Proteins in serum-free medium conditioned by LPS plus IFN-γ-stimulated human THP-1 macrophages (2 h vehicle) (rows 1–295 of 1183)

PMA-differentiated THP-1 macrophages were stimulated with LPS and interferon-γ for 3 h, washed, and incubated for 2 h in serum-free, phenol-red-free medium with 0.1% DMSO. The conditioned medium was cleared, filtered, freeze-dried and analysed by DIA-PASEF mass spectrometry.

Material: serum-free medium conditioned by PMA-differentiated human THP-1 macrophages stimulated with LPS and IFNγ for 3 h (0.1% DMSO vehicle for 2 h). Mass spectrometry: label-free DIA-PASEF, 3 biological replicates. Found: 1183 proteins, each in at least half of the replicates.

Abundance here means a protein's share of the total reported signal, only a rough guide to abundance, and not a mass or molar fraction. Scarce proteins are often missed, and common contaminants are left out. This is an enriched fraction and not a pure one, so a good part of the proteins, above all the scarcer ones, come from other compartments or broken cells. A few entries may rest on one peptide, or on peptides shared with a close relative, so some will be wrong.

gene_name	accession	protein	amount (ppm)	found_in	annotated_in
CFL1	P23528	Cofilin-1	30000	3/3	nucleus and cytoplasm
PTMA	P06454	Prothymosin alpha	28000	3/3	nucleus
TMSB4X	P62328	Thymosin beta-4	22000	3/3	cytoplasm and cytoskeleton
HMGB2	P26583	High mobility group protein B2	18000	3/3	nucleus and chromosome
ACTB	P60709	Actin, cytoplasmic 1	17000	3/3	cytoplasm and cytoskeleton
NCL	P19338	Nucleolin	14000	3/3	nucleus and nucleolus
EEF1D	P29692	Elongation factor 1-delta	14000	3/3	nucleus
PPIA	P62937	Peptidyl-prolyl cis-trans isomerase A	12000	3/3	cytoplasm and secreted
NPM1	P06748	Nucleophosmin	12000	3/3	nucleus and nucleolus
YWHAZ	P63104	14-3-3 protein zeta/delta	11000	3/3	cytoplasm and melanosome
PDIA3	P30101	Protein disulfide-isomerase A3	11000	3/3	endoplasmic reticulum and melanosome
FABP5	Q01469	Fatty acid-binding protein 5	11000	3/3	cytoplasm and nucleus
TXN	P10599	Thioredoxin	10000	3/3	nucleus and cytoplasm
H1-3	P16402	Histone H1.3	9900	3/3	nucleus and chromosome
B2M	P61769	Beta-2-microglobulin	9700	3/3	secreted and cell surface
ENO1	P06733	Alpha-enolase	9600	3/3	cytoplasm and cell membrane
CXCL10	P02778	C-X-C motif chemokine 10	9100	3/3	secreted
HMGA1	P17096	High mobility group protein HMG-I/HMG-Y	8900	3/3	nucleus and chromosome
STMN1	P16949	Stathmin	8700	3/3	cytoplasm and cytoskeleton
YWHAG	P61981	14-3-3 protein gamma	8100	3/3	cytoplasm and cytosol
EEF1B2	P24534	Elongation factor 1-beta	8000	3/3	
S100A9	P06702	Protein S100-A9	7900	3/3	secreted and cytoplasm
H1-5	P16401	Histone H1.5	7800	3/3	nucleus and chromosome
HSPA8	P11142	Heat shock cognate 71 kDa protein	7500	3/3	cytoplasm and melanosome
ARPC5	O15511	Actin-related protein 2/3 complex subunit 5	7500	3/3	cytoplasm and cytoskeleton
HSPA5	P11021	Endoplasmic reticulum chaperone BiP	7400	3/3	endoplasmic reticulum and melanosome
SET	Q01105	Protein SET	7300	3/3	cytoplasm and cytosol
CAP1	Q01518	Adenylyl cyclase-associated protein 1	6700	3/3	cell membrane
MSN	P26038	Moesin	6500	3/3	cell membrane and cytoplasm
S100A8	P05109	Protein S100-A8	6500	3/3	secreted and cytoplasm
CHMP5	Q9NZZ3	Charged multivesicular body protein 5	6300	3/3	cytoplasm and cytosol
VIM	P08670	Vimentin	6300	3/3	cytoplasm and cytoskeleton
ACTR3	P61158	Actin-related protein 3	6100	3/3	cytoplasm and cytoskeleton
SOD1	P00441	Superoxide dismutase [Cu-Zn]	5900	3/3	cytoplasm and nucleus
TLN1	Q9Y490	Talin-1	5700	3/3	cell projection and ruffle membrane
STIP1	P31948	Stress-induced-phosphoprotein 1	5400	3/3	cytoplasm and nucleus
CA2	P00918	Carbonic anhydrase 2	5300	3/3	cytoplasm and cell membrane
SH3BGRL3	Q9H299	SH3 domain-binding glutamic acid-rich-like protein 3	5200	3/3	cytoplasm and cytosol
TRIM28	Q13263	Transcription intermediary factor 1-beta	5200	3/3	nucleus
EIF5A	P63241	Eukaryotic translation initiation factor 5A-1	5200	3/3	cytoplasm and nucleus
TMSB10	P63313	Thymosin beta-10	5100	3/3	cytoplasm and cytoskeleton
LGALS1	P09382	Galectin-1	5100	3/3	secreted and extracellular space
NUCKS1	Q9H1E3	Nuclear ubiquitous casein and cyclin-dependent kinase substrate 1	5100	3/3	nucleus and chromosome
YWHAQ	P27348	14-3-3 protein theta	5000	3/3	cytoplasm
ANP32A	P39687	Acidic leucine-rich nuclear phosphoprotein 32 family member A	4700	3/3	nucleus and cytoplasm
RPL5	P46777	Large ribosomal subunit protein uL18	4700	3/3	cytoplasm and nucleus
SERBP1	Q8NC51	SERPINE1 mRNA-binding protein 1	4700	3/3	cytoplasm and nucleus
PARP1	P09874	Poly [ADP-ribose] polymerase 1	4600	3/3	chromosome and nucleus
UFC1	Q9Y3C8	Ubiquitin-fold modifier-conjugating enzyme 1	4400	3/3	
MYL6	P60660	Myosin light polypeptide 6	4400	3/3	
PPIB	P23284	Peptidyl-prolyl cis-trans isomerase B	4200	3/3	virion and endoplasmic reticulum
RPS21	P63220	Small ribosomal subunit protein eS21	4200	3/3	cytoplasm and cytosol
EEF2	P13639	Elongation factor 2	4200	3/3	cytoplasm and nucleus
CSRP1	P21291	Cysteine and glycine-rich protein 1	4100	3/3	nucleus
SUB1	P53999	Activated RNA polymerase II transcriptional coactivator p15	3900	3/3	nucleus
HNRNPU	Q00839	Heterogeneous nuclear ribonucleoprotein U	3900	3/3	nucleus and chromosome
CXCL9	Q07325	C-X-C motif chemokine 9	3900	3/3	secreted
CAPZB	P47756	F-actin-capping protein subunit beta	3900	3/3	cytoplasm and cytoskeleton
CBX3	Q13185	Chromobox protein homolog 3	3800	3/3	nucleus
HMGB3	O15347	High mobility group protein B3	3700	3/3	nucleus and chromosome
P4HB	P07237	Protein disulfide-isomerase	3700	3/3	endoplasmic reticulum and melanosome
EPRS1	P07814	Bifunctional glutamate/proline--tRNA ligase	3600	3/3	cytoplasm and cytosol
PDAP1	Q13442	28 kDa heat- and acid-stable phosphoprotein	3600	3/3	
CDC37	Q16543	Hsp90 co-chaperone Cdc37	3500	3/3	cytoplasm
PGK1	P00558	Phosphoglycerate kinase 1	3500	3/3	cytoplasm and cytosol
DBI	P07108	Acyl-CoA-binding protein	3500	3/3	endoplasmic reticulum and Golgi
EZR	P15311	Ezrin	3500	3/3	apical cell membrane and cell projection
RPS28	P62857	Small ribosomal subunit protein eS28	3400	3/3	cytoplasm and cytosol
LDHB	P07195	L-lactate dehydrogenase B chain	3400	3/3	cytoplasm and mitochondrion
SUMO3	P55854	Small ubiquitin-related modifier 3	3400	3/3	cytoplasm and nucleus
HSPB1	P04792	Heat shock protein beta-1	3400	3/3	cytoplasm and nucleus
HMGB1	P09429	High mobility group protein B1	3300	3/3	nucleus and chromosome
NONO	Q15233	Non-POU domain-containing octamer-binding protein	3300	3/3	nucleus and nucleolus
CAPG	P40121	Macrophage-capping protein	3200	3/3	nucleus and cytoplasm
RNH1	P13489	Ribonuclease inhibitor	3200	3/3	cytoplasm and nucleus
VCP	P55072	Transitional endoplasmic reticulum ATPase	3100	3/3	cytoplasm and cytosol
PFN1	P07737	Profilin-1	3100	3/3	cytoplasm and cytoskeleton
TPI1	P60174	Triosephosphate isomerase	3100	3/3	cytoplasm
HDGF	P51858	Hepatoma-derived growth factor	3100	3/3	nucleus and cytoplasm
ZYX	Q15942	Zyxin	3000	3/3	cytoplasm and cytoskeleton
MTDH	Q86UE4	Protein LYRIC	3000	3/3	endoplasmic reticulum and nucleus
CLTA	P09496	Clathrin light chain A	2900	3/3	cytoplasmic vesicle membrane and membrane
LDHA	P00338	L-lactate dehydrogenase A chain	2900	3/3	cytoplasm
CLIC1	O00299	Chloride intracellular channel protein 1	2900	3/3	nucleus and cytoplasm
RPS3	P23396	Small ribosomal subunit protein uS3	2900	3/3	cytoplasm and nucleus
ANP32B	Q92688	Acidic leucine-rich nuclear phosphoprotein 32 family member B	2800	3/3	nucleus and cytoplasm
RPL3	P39023	Large ribosomal subunit protein uL3	2800	3/3	nucleus and nucleolus
GLO1	Q04760	Lactoylglutathione lyase	2800	3/3	
S100A4	P26447	Protein S100-A4	2700	3/3	secreted and nucleus
PHGDH	O43175	D-3-phosphoglycerate dehydrogenase	2700	3/3	
LASP1	Q14847	LIM and SH3 domain protein 1	2700	3/3	cytoplasm and cell cortex
RPS20	P60866	Small ribosomal subunit protein uS10	2700	3/3	cytoplasm
RHOC	P08134	Rho-related GTP-binding protein RhoC	2600	3/3	cell membrane and cleavage furrow
MYH9	P35579	Myosin-9	2600	3/3	cytoplasm and cytoskeleton
NAP1L4	Q99733	Nucleosome assembly protein 1-like 4	2500	3/3	nucleus and cytoplasm
PRDX6	P30041	Peroxiredoxin-6	2500	3/3	cytoplasm and lysosome
HCLS1	P14317	Hematopoietic lineage cell-specific protein	2500	3/3	membrane and cytoplasm
CALM1	P0DP23	Calmodulin-1	2500	3/3	cytoplasm and cytoskeleton
ALDOA	P04075	Fructose-bisphosphate aldolase A	2500	3/3	cytoplasm and myofibril
CCL4	P13236	C-C motif chemokine 4	2400	3/3	secreted
RPS8	P62241	Small ribosomal subunit protein eS8	2400	3/3	cytoplasm and membrane
CNPY3	Q9BT09	Protein canopy homolog 3	2300	3/3	endoplasmic reticulum
RPS23	P62266	Small ribosomal subunit protein uS12	2300	3/3	cytoplasm and cytosol
EEF1A1	P68104	Elongation factor 1-alpha 1	2300	3/3	cytoplasm and nucleus
YWHAB	P31946	14-3-3 protein beta/alpha	2300	3/3	cytoplasm and melanosome
H1-4	P10412	Histone H1.4	2300	3/3	nucleus and chromosome
HNRNPL	P14866	Heterogeneous nuclear ribonucleoprotein L	2300	3/3	nucleus and nucleoplasm
SMAP2	Q8WU79	Stromal membrane-associated protein 2	2300	3/3	cytoplasm
S100A11	P31949	Protein S100-A11	2300	3/3	cytoplasm and nucleus
MAP4	P27816	Microtubule-associated protein 4	2200	3/3	cytoplasm and cytoskeleton
ECM1	Q16610	Extracellular matrix protein 1	2200	3/3	secreted and extracellular space
PRDX1	Q06830	Peroxiredoxin-1	2200	3/3	cytoplasm and melanosome
ERP29	P30040	Endoplasmic reticulum resident protein 29	2200	3/3	endoplasmic reticulum and melanosome
NPC2	P61916	NPC intracellular cholesterol transporter 2	2200	3/3	secreted and endoplasmic reticulum
ST13	P50502	Hsc70-interacting protein	2200	3/3	cytoplasm
RPL17	P18621	Large ribosomal subunit protein uL22	2200	3/3	cytoplasm
ARPC2	O15144	Actin-related protein 2/3 complex subunit 2	2100	3/3	cytoplasm and cytoskeleton
RPS11	P62280	Small ribosomal subunit protein uS17	2100	3/3	cytoplasm and nucleus
SRSF3	P84103	Serine/arginine-rich splicing factor 3	2100	3/3	nucleus and cytoplasm
CXCL8	P10145	Interleukin-8	2100	3/3	secreted
PARK7	Q99497	Parkinson disease protein 7	2100	3/3	cell membrane and cytoplasm
XRCC6	P12956	X-ray repair cross-complementing protein 6	2100	3/3	nucleus and chromosome
YWHAE	P62258	14-3-3 protein epsilon	2000	3/3	nucleus and cytoplasm
TMPO	P42167	Lamina-associated polypeptide 2, isoforms beta/gamma	2000	3/3	nucleus and cytoplasm
CALR	P27797	Calreticulin	2000	3/3	endoplasmic reticulum and cytoplasm
DBNL	Q9UJU6	Drebrin-like protein	2000	3/3	cytoplasm and cytoskeleton
PSAP	P07602	Prosaposin	2000	3/3	lysosome and secreted
ARHGDIA	P52565	Rho GDP-dissociation inhibitor 1	2000	3/3	cytoplasm
RPS12	P25398	Small ribosomal subunit protein eS12	2000	3/3	cytoplasm and nucleus
MMP9	P14780	Matrix metalloproteinase-9	1900	3/3	secreted and extracellular space
ARPC1B	O15143	Actin-related protein 2/3 complex subunit 1B	1900	3/3	cytoplasm and cytoskeleton
PCNP	Q8WW12	PEST proteolytic signal-containing nuclear protein	1900	3/3	nucleus
SOD2	P04179	Superoxide dismutase [Mn], mitochondrial	1900	3/3	mitochondrion
CDV3	Q9UKY7	Protein CDV3 homolog	1900	3/3	cytoplasm
PTGES3	Q15185	Prostaglandin E synthase 3	1900	3/3	cytoplasm
ATG3	Q9NT62	Ubiquitin-like-conjugating enzyme ATG3	1900	3/3	cytoplasm
RPL24	P83731	Large ribosomal subunit protein eL24	1900	3/3	cytoplasm
CACYBP	Q9HB71	Calcyclin-binding protein	1800	3/3	nucleus and cytoplasm
APEX1	P27695	DNA repair nuclease/redox regulator APEX1	1800	3/3	nucleus and nucleolus
RPL23	P62829	Large ribosomal subunit protein uL14	1700	3/3	cytoplasm
PAICS	P22234	Bifunctional phosphoribosylaminoimidazole carboxylase/phosphoribosylaminoimidazole succinocarboxamide synthetase	1700	3/3	
MARCKS	P29966	Myristoylated alanine-rich C-kinase substrate	1700	3/3	cell membrane and cytoplasm
SARNP	P82979	SAP domain-containing ribonucleoprotein	1700	3/3	nucleus
GMFG	O60234	Glia maturation factor gamma	1700	3/3	
YBX1	P67809	Y-box-binding protein 1	1600	3/3	cytoplasm and nucleus
LCP1	P13796	Plastin-2	1600	3/3	cytoplasm and cytoskeleton
SMAP	O00193	Small acidic protein	1600	3/3	
RPS9	P46781	Small ribosomal subunit protein uS4	1600	3/3	cytoplasm and nucleus
VAT1	Q99536	Synaptic vesicle membrane protein VAT-1 homolog	1600	3/3	cytoplasm and mitochondrion
HNRNPD	Q14103	Heterogeneous nuclear ribonucleoprotein D0	1600	3/3	nucleus and cytoplasm
BASP1	P80723	Brain acid soluble protein 1	1600	3/3	cell membrane and cell projection
HSPA1L	P34931	Heat shock 70 kDa protein 1-like	1600	3/3	
CHMP4B	Q9H444	Charged multivesicular body protein 4b	1600	3/3	cytoplasm and cytosol
ATP6V1A	P38606	V-type proton ATPase catalytic subunit A	1600	3/3	cytoplasm and cytosol
TUBB	P07437	Tubulin beta chain	1600	3/3	cytoplasm and cytoskeleton
SRSF7	Q16629	Serine/arginine-rich splicing factor 7	1600	3/3	nucleus and cytoplasm
EIF3J	O75822	Eukaryotic translation initiation factor 3 subunit J	1500	3/3	cytoplasm
RACK1	P63244	Small ribosomal subunit protein RACK1	1500	3/3	cell membrane and cytoplasm
EIF3CL	B5ME19	Eukaryotic translation initiation factor 3 subunit C-like protein	1500	3/3	cytoplasm
SRSF1	Q07955	Serine/arginine-rich splicing factor 1	1500	3/3	cytoplasm and nucleus
PQBP1	O60828	Polyglutamine-binding protein 1	1500	3/3	nucleus and cytoplasmic granule
RPL26	P61254	Large ribosomal subunit protein uL24	1500	3/3	cytoplasm
MT2A	P02795	Metallothionein-2	1400	3/3	
ACTA1	P68133	Actin, alpha skeletal muscle	1400	3/3	cytoplasm and cytoskeleton
THRAP3	Q9Y2W1	Thyroid hormone receptor-associated protein 3	1400	3/3	nucleus and nucleoplasm
HSP90AA1	P07900	Heat shock protein HSP 90-alpha	1400	3/3	nucleus and cytoplasm
U2AF1	Q01081	Splicing factor U2AF 35 kDa subunit	1400	3/3	nucleus
PAK2	Q13177	Serine/threonine-protein kinase PAK 2	1400	3/3	cytoplasm and nucleus
EEF1G	P26641	Elongation factor 1-gamma	1400	3/3	
HSPE1	P61604	10 kDa heat shock protein, mitochondrial	1300	3/3	mitochondrion
DEK	P35659	Protein DEK	1300	3/3	nucleus
RPL29	P47914	Large ribosomal subunit protein eL29	1300	3/3	cytoplasm
BOLA2	Q9H3K6	BolA-like protein 2	1300	2/3	cytoplasm and nucleus
CTSD	P07339	Cathepsin D	1300	3/3	lysosome and melanosome
EFHD2	Q96C19	EF-hand domain-containing protein D2	1300	3/3	membrane raft
CSTB	P04080	Cystatin-B	1300	3/3	cytoplasm and nucleus
TPM4	P67936	Tropomyosin alpha-4 chain	1300	3/3	cytoplasm and cytoskeleton
CCT8	P50990	T-complex protein 1 subunit theta	1300	3/3	cytoplasm and cytoskeleton
MDH1	P40925	Malate dehydrogenase, cytoplasmic	1300	3/3	cytoplasm and cytosol
AIF1	P55008	Allograft inflammatory factor 1	1300	3/3	cytoplasm and cytoskeleton
HDGFL2	Q7Z4V5	Hepatoma-derived growth factor-related protein 2	1300	3/3	nucleus and cytoplasm
RPL7A	P62424	Large ribosomal subunit protein eL8	1200	3/3	cytoplasm
RPS25	P62851	Small ribosomal subunit protein eS25	1200	3/3	cytoplasm
RBM8A	Q9Y5S9	RNA-binding protein 8A	1200	3/3	nucleus and cytoplasm
TXNDC12	O95881	Thioredoxin domain-containing protein 12	1200	3/3	endoplasmic reticulum
PSIP1	O75475	PC4 and SFRS1-interacting protein	1200	3/3	nucleus
HNRNPK	P61978	Heterogeneous nuclear ribonucleoprotein K	1200	3/3	cytoplasm and nucleus
H2BC12L	P57053	Histone H2B type F-S	1200	3/3	nucleus and chromosome
CAPZA1	P52907	F-actin-capping protein subunit alpha-1	1200	3/3	cytoplasm and cytoskeleton
FKBP1A	P62942	Peptidyl-prolyl cis-trans isomerase FKBP1A	1200	3/3	cytoplasm and cytosol
CCT4	P50991	T-complex protein 1 subunit delta	1200	3/3	cytoplasm and melanosome
SNX5	Q9Y5X3	Sorting nexin-5	1200	3/3	endosome and early endosome
HSPH1	Q92598	Heat shock protein 105 kDa	1200	3/3	cytoplasm
LMNA	P02545	Prelamin-A/C	1200	3/3	nucleus and nucleoplasm
ARHGDIB	P52566	Rho GDP-dissociation inhibitor 2	1200	3/3	cytoplasm and cytosol
RPL13	P26373	Large ribosomal subunit protein eL13	1200	3/3	cytoplasm
NUCB1	Q02818	Nucleobindin-1	1100	3/3	Golgi and cytoplasm
RPS27A	P62979	Ubiquitin-ribosomal protein eS31 fusion protein	1100	3/3	cytoplasm and nucleus
HNRNPAB	Q99729	Heterogeneous nuclear ribonucleoprotein A/B	1100	3/3	nucleus and cytoplasm
EIF3A	Q14152	Eukaryotic translation initiation factor 3 subunit A	1100	3/3	cytoplasm
PDIA6	Q15084	Protein disulfide-isomerase A6	1100	3/3	endoplasmic reticulum and cell membrane
RPL12	P30050	Large ribosomal subunit protein uL11	1100	3/3	cytoplasm
HSP90B1	P14625	Endoplasmin	1100	3/3	endoplasmic reticulum and sarcoplasmic reticulum lumen
IPO7	O95373	Importin-7	1100	3/3	cytoplasm and nucleus
MYL12B	O14950	Myosin regulatory light chain 12B	1100	3/3	
CXCL11	O14625	C-X-C motif chemokine 11	1100	3/3	secreted
TCEA1	P23193	Transcription elongation factor A protein 1	1100	3/3	nucleus
EIF1AX	P47813	Eukaryotic translation initiation factor 1A, X-chromosomal	1100	3/3	cytoplasm
STK10	O94804	Serine/threonine-protein kinase 10	1100	3/3	cell membrane
CHI3L1	P36222	Chitinase-3-like protein 1	1100	3/3	secreted and extracellular space
XRCC5	P13010	X-ray repair cross-complementing protein 5	1000	3/3	nucleus and nucleolus
SPP1	P10451	Osteopontin	1000	3/3	secreted
CLTB	P09497	Clathrin light chain B	1000	3/3	cytoplasmic vesicle membrane and membrane
CZIB	Q9NWV4	CXXC motif containing zinc binding protein	1000	3/3	
SYNCRIP	O60506	Heterogeneous nuclear ribonucleoprotein Q	1000	3/3	cytoplasm and microsome
ADAMDEC1	O15204	ADAM DEC1	1000	3/3	secreted
OLA1	Q9NTK5	Obg-like ATPase 1	1000	3/3	cytoplasm and nucleus
EIF4B	P23588	Eukaryotic translation initiation factor 4B	1000	3/3	
ACIN1	Q9UKV3	Apoptotic chromatin condensation inducer in the nucleus	1000	3/3	nucleus and nucleoplasm
SAFB	Q15424	Scaffold attachment factor B1	980	3/3	nucleus
TAF15	Q92804	TATA-binding protein-associated factor 2N	960	3/3	nucleus and cytoplasm
RBMX	P38159	RNA-binding motif protein, X chromosome	950	3/3	nucleus
PDIA4	P13667	Protein disulfide-isomerase A4	940	3/3	endoplasmic reticulum and melanosome
ESD	P10768	S-formylglutathione hydrolase	920	3/3	cytoplasm and cytoplasmic vesicle
PRKCSH	P14314	Glucosidase 2 subunit beta	910	3/3	endoplasmic reticulum
LUM	P51884	Lumican	910	3/3	secreted and extracellular space
PEBP1	P30086	Phosphatidylethanolamine-binding protein 1	910	3/3	cytoplasm
ATP6V1G1	O75348	V-type proton ATPase subunit G 1	900	3/3	apical cell membrane
RANBP1	P43487	Ran-specific GTPase-activating protein	900	3/3	
LRRFIP1	Q32MZ4	Leucine-rich repeat flightless-interacting protein 1	900	3/3	nucleus and cytoplasm
IL1RN	P18510	Interleukin-1 receptor antagonist protein	900	3/3	secreted and cytoplasm
TOP2A	P11388	DNA topoisomerase 2-alpha	890	3/3	cytoplasm and nucleus
SNRNP70	P08621	U1 small nuclear ribonucleoprotein 70 kDa	890	3/3	nucleus and nucleoplasm
GSN	P06396	Gelsolin	880	3/3	cytoplasm and cytoskeleton
ANP32E	Q9BTT0	Acidic leucine-rich nuclear phosphoprotein 32 family member E	880	3/3	cytoplasm and nucleus
UBA1	P22314	Ubiquitin-like modifier-activating enzyme 1	860	3/3	cytoplasm and mitochondrion
ENSA	O43768	Alpha-endosulfine	860	3/3	cytoplasm
IGFBP7	Q16270	Insulin-like growth factor-binding protein 7	850	3/3	secreted
H1-10	Q92522	Histone H1.10	850	3/3	nucleus and chromosome
HSPA4	P34932	Heat shock 70 kDa protein 4	850	3/3	cytoplasm
CIRBP	Q14011	Cold-inducible RNA-binding protein	850	3/3	nucleus and nucleoplasm
TALDO1	P37837	Transaldolase	840	3/3	nucleus and cytoplasm
KPNB1	Q14974	Importin subunit beta-1	830	3/3	cytoplasm and nucleus
FKBP3	Q00688	Peptidyl-prolyl cis-trans isomerase FKBP3	820	3/3	nucleus
OSTF1	Q92882	Osteoclast-stimulating factor 1	820	3/3	cytoplasm
LAP3	P28838	Cytosol aminopeptidase	820	3/3	cytoplasm
HMGN2	P05204	Non-histone chromosomal protein HMG-17	820	3/3	nucleus and cytoplasm
RPL6	Q02878	Large ribosomal subunit protein eL6	810	3/3	cytoplasm and cytosol
AHNAK	Q09666	Neuroblast differentiation-associated protein AHNAK	810	3/3	nucleus
HNRNPA2B1	P22626	Heterogeneous nuclear ribonucleoproteins A2/B1	810	3/3	nucleus and nucleoplasm
ANXA2P2	A6NMY6	Putative annexin A2-like protein	810	3/3	secreted and extracellular space
HNRNPC	P07910	Heterogeneous nuclear ribonucleoproteins C1/C2	790	3/3	nucleus
MAP7D1	Q3KQU3	MAP7 domain-containing protein 1	790	3/3	cytoplasm and cytoskeleton
ADSS2	P30520	Adenylosuccinate synthetase isozyme 2	790	3/3	cytoplasm and mitochondrion
PPT1	P50897	Palmitoyl-protein thioesterase 1	790	3/3	lysosome and secreted
CORO1C	Q9ULV4	Coronin-1C	780	3/3	cell membrane and cell projection
EIF2S2	P20042	Eukaryotic translation initiation factor 2 subunit 2	780	3/3	cytoplasm and cytosol
NACA	E9PAV3	Nascent polypeptide-associated complex subunit alpha, muscle-specific form	770	3/3	cytoplasm and nucleus
PSMC4	P43686	26S proteasome regulatory subunit 6B	770	3/3	cytoplasm and nucleus
IL1B	P01584	Interleukin-1 beta	760	3/3	cytoplasm and cytosol
TUBB4A	P04350	Tubulin beta-4A chain	760	3/3	cytoplasm and cytoskeleton
ACTR2	P61160	Actin-related protein 2	760	3/3	cytoplasm and cytoskeleton
RPS3A	P61247	Small ribosomal subunit protein eS1	750	3/3	cytoplasm and nucleus
SARS1	P49591	Serine--tRNA ligase, cytoplasmic	750	3/3	cytoplasm and nucleus
CBX5	P45973	Chromobox protein homolog 5	730	3/3	nucleus and chromosome
ZRANB2	O95218	Zinc finger Ran-binding domain-containing protein 2	720	3/3	nucleus
LSP1	P33241	Lymphocyte-specific protein 1	720	3/3	cell membrane
RPL4	P36578	Large ribosomal subunit protein uL4	720	3/3	cytoplasm
HINT1	P49773	Adenosine 5'-monophosphoramidase HINT1	720	3/3	cytoplasm and nucleus
RPL19	P84098	Large ribosomal subunit protein eL19	710	3/3	cytoplasm
H2BC14	Q99879	Histone H2B type 1-M	710	3/3	nucleus and chromosome
MTPN	P58546	Myotrophin	700	3/3	cytoplasm and nucleus
PHPT1	Q9NRX4	14 kDa phosphohistidine phosphatase	700	3/3	cytoplasm
CCL3L1	P16619	C-C motif chemokine 3-like 1	700	3/3	secreted
GTF2F1	P35269	General transcription factor IIF subunit 1	680	3/3	nucleus
SRP9	P49458	Signal recognition particle 9 kDa protein	670	3/3	cytoplasm
ADH5	P11766	Alcohol dehydrogenase class-3	670	3/3	cytoplasm
RPL27A	P46776	Large ribosomal subunit protein uL15	660	3/3	cytoplasm
GRN	P28799	Progranulin	660	3/3	secreted and lysosome
AIMP1	Q12904	Aminoacyl tRNA synthase complex-interacting multifunctional protein 1	660	3/3	nucleus and cytoplasm
TAGLN2	P37802	Transgelin-2	660	3/3	
EDF1	O60869	Endothelial differentiation-related factor 1	650	3/3	cytoplasm and nucleus
PPIF	P30405	Peptidyl-prolyl cis-trans isomerase F, mitochondrial	650	3/3	mitochondrion
GON7	Q9BXV9	EKC/KEOPS complex subunit GON7	630	3/3	nucleus
TXNDC17	Q9BRA2	Thioredoxin domain-containing protein 17	630	3/3	cytoplasm
CKB	P12277	Creatine kinase B-type	620	3/3	cytoplasm and cytosol
TXN2	Q99757	Thioredoxin, mitochondrial	620	3/3	mitochondrion
RPS15	P62841	Small ribosomal subunit protein uS19	610	3/3	cytoplasm
KHDRBS1	Q07666	KH domain-containing, RNA-binding, signal transduction-associated protein 1	610	3/3	nucleus and cytoplasm
H1-0	P07305	Histone H1.0	610	3/3	nucleus and chromosome
VAPB	O95292	Vesicle-associated membrane protein-associated protein B/C	600	3/3	endoplasmic reticulum
TPD52L2	O43399	Tumor protein D54	600	3/3	
RPLP2	P05387	Large ribosomal subunit protein P2	600	3/3	
PSMC2	P35998	26S proteasome regulatory subunit 7	600	3/3	cytoplasm
PSMA1	P25786	Proteasome subunit alpha type-1	600	3/3	cytoplasm and nucleus

Small cytoplasmic and nuclear proteins such as cofilin, prothymosin alpha, thymosin beta-4, HMGB2 and nucleolin lead the list, so much of the medium content likely derives from cell leakage or non-classical release. The interferon-induced chemokine CXCL10 and beta-2-microglobulin stand out among conventionally secreted proteins.